# LOC_Os03g11220 (Expressed protein) in Oryza sativa

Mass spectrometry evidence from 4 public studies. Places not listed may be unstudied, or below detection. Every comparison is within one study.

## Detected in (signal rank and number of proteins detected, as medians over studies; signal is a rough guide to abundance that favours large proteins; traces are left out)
• cultured cells [#960 of 1900 (1 study)]
• leaf [#2400 of 7500 (3 studies, 1500 to 2800)]
• leaf (Oryza sativa with Magnaporthe oryzae) [#1300 of 2300 (1 study)]

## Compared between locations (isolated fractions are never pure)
• seed vs leaf — Oryza sativa — 4.2-fold lower (n=3)